# Cationic metabolite changes in mouse gastrocnemius after 7 days of cast immobilization

The right hindlimb of male C57BL/6J mice was fixed in a plaster cast for 7 days to prevent movement, and the gastrocnemius was compared with that of mice left unrestrained. Disuse of this kind causes rapid muscle atrophy. Polar cations were measured by capillary electrophoresis time-of-flight mass spectrometry.

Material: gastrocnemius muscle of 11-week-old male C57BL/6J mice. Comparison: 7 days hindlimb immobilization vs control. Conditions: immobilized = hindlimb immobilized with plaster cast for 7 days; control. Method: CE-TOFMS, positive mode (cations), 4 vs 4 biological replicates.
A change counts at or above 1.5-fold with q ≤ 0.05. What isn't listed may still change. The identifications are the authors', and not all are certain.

Of 88 compounds compared, 13 were higher and 17 lower in “immobilized” than in “control”.

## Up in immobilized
metabolite	factor	consistent replicates
Putrescine	33×	4/4
Gly-Asp	2.9×	4/4
1-Methylnicotinamide	2.8×	4/4
N6,N6,N6-Trimethyllysine	2.4×	4/4
Aspartic acid	2×	4/4
Asparagine	1.9×	4/4
Spermidine	1.8×	4/4
Hypoxanthine	1.7×	4/4
Inosine	1.7×	4/4
Tyramine	1.6×	4/4
Proline	1.6×	4/4
1-Methyladenosine	1.5×	4/4
1-Aminocyclopropane-1-carboxylic acid or Homoserine lactone	1.5×	4/4

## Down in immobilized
compound	factor	consistent replicates
Hydroxyproline	8.2×	4/4
N-Methylarginine	2.4×	2/2
Sarcosine	2.4×	4/4
4-Guanidinobutyric acid	2.3×	4/4
5-Hydroxylysine	2.3×	4/4
Pipecolic acid	2.2×	4/4
N5-Ethylglutamine	2.1×	4/4
ADMA	1.8×	4/4
Carboxymethyllysine	1.8×	4/4
beta-Alanyl-lysine	1.8×	4/4
SDMA	1.7×	3/3
Lysine	1.6×	4/4
Arginine	1.6×	4/4
S-Lactoylglutathione	1.6×	4/4
Hypotaurine	1.6×	4/4
Spermine	1.5×	4/4

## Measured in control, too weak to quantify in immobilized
name	replicates detected
Glutaconic acid or Itaconic acid or Citraconic acid	4/4

Putrescine rises by far the most, with spermidine also up while spermine falls, pointing to altered polyamine metabolism. Hydroxyproline drops strongly, consistent with reduced collagen turnover, and the methylated arginines ADMA, SDMA and N-methylarginine all decrease. The controls are separate unrestrained mice, not the contralateral leg.